SUMO1 small ubiquitin-like modifier 1, Equus caballus [ENSECAP00000022200]

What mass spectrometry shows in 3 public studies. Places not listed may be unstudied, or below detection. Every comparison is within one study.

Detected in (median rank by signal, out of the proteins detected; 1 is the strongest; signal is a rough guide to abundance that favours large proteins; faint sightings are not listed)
left atrium [no. 1700 of 3100 (3 studies, 1200 to 2700)]
left ventricle [no. 2100 of 3600 (2 studies, 1600 to 2600)]
right atrium [no. 2200 of 3900 (2 studies, 1700 to 2700)]
right ventricle [no. 2400 of 4600 (1 study)]